Sus scrofa Multiple PDZ domain crumbs cell polarity complex component (MPDZ)

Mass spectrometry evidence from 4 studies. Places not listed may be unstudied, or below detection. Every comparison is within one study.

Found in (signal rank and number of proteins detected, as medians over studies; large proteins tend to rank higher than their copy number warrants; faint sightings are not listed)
- anterior pituitary cells	rank 700 of 6400 (1 study)
- lung	rank 4000 of 6100 (1 study)
- pancreatic ductal organoids	rank 5300 of 8300 (1 study)

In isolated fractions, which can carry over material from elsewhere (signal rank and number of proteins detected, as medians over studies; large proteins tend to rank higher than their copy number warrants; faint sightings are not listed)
- kidney, cytosol	rank 280 of 1600 (1 study)